## At4g15390 HSR201 like protein, Arabidopsis thaliana [AT4G15390]

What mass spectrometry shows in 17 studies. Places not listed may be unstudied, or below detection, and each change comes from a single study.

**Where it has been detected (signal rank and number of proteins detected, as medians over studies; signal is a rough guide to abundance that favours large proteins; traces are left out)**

- root  #37 of 6600 (3 studies, 30 to 290)
- whole plant  #920 of 4300 (2 studies, 570 to 1300)
- seedling  #1300 of 5000 (7 studies, 870 to 3700)
- seed  #660 of 1000 (1 study)
- dry seed  #1400 of 2800 (1 study)

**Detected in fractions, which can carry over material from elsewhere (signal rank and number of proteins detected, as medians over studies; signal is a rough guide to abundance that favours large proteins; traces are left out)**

- cotyledon, soluble fraction  #540 of 1800 (1 study)

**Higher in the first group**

- Arabidopsis thaliana Col-0 plants; nitrogen starvation vs control with nitrogen: 5.3x (n=4)
- Arabidopsis thaliana plants; nitrogen starvation vs control with nitrogen, in atg5 knockout: 5x (n=4)
- Arabidopsis thaliana plants; nitrogen starvation vs control with nitrogen, in atg7 knockout: 4.9x (n=4)
- Arabidopsis thaliana plants; nitrogen starvation vs control with nitrogen, in atg8 nine-gene mutant: 4.5x (n=4)

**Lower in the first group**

- roots of 11-day-old Arabidopsis thaliana seedlings; 10 mM KNO3 vs 1 mM KNO3, in anac mutant: 1.8x (n=3)
- whole seedlings of Arabidopsis thaliana Col-0 grown 3 days in the dark; 72 h white light vs 0 h (etiolated): 1.6x (n=3)
- whole seedlings of Arabidopsis thaliana Col-0 grown 3 days in the dark; 96 h white light vs 0 h (etiolated): 1.9x (n=3)
- 3-day-old Arabidopsis thaliana seedlings; bpg2 mutant with heterozygous uS10c deletion vs wild type: 2.1x (n=3)
- 12-day-old Arabidopsis thaliana seedlings; snap33-1 mutant vs wild type: 2.5x (n=3)

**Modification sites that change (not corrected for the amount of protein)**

- K216 ubiquitination (K-ε-GG) (AT4G15390): 10-day-old Arabidopsis thaliana seedlings; dexamethasone (10 µM, 6 h, VND7 induction) vs mock, in VND7-VP16-GR line: quantified only in VND7 mock (n=4)